**HTH-type transcriptional repressor PurR (purR) in Proteus mirabilis**

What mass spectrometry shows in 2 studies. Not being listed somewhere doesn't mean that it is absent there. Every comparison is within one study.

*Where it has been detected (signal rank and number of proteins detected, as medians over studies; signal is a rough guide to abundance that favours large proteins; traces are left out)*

  cultured cells; no. 410 of 1700 (1 study)
  biofilm (Proteus mirabilis with Escherichia coli with Enterococcus faecalis); no. 840 of 5700 (1 study)
  biofilm (Proteus mirabilis with Escherichia coli); no. 810 of 5300 (1 study)
  biofilm (Proteus mirabilis with Enterococcus faecalis); no. 800 of 5000 (1 study)